Trypanosoma cruzi C4B63_4g184 (Citrate synthase)

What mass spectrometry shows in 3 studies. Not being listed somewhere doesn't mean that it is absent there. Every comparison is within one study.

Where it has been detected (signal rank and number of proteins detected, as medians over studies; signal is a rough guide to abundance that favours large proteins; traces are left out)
* cultured cells (Trypanosoma cruzi with Rattus norvegicus) — #23 of 3100 (1 study)
* cultured cells — #220 of 3200 (1 study)
* trypomastigotes — #380 of 2300 (1 study)

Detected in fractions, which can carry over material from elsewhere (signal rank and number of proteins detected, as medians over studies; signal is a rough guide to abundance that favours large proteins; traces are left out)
* cultured cells, soluble fraction — #210 of 2000 (1 study)

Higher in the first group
* Trypanosoma cruzi Sylvio X10 metacyclic trypomastigotes purified from culture vs Trypanosoma cruzi Sylvio X10 epimastigotes from axenic culture | metacyclic trypomastigotes vs epimastigotes | 3.1-fold (n=4)
* Trypanosoma cruzi Sylvio X10 amastigotes purified from infected H9-C2 cardiomyocyte cultures vs Trypanosoma cruzi Sylvio X10 epimastigotes from axenic culture | amastigotes vs epimastigotes | 3.4-fold (n=4)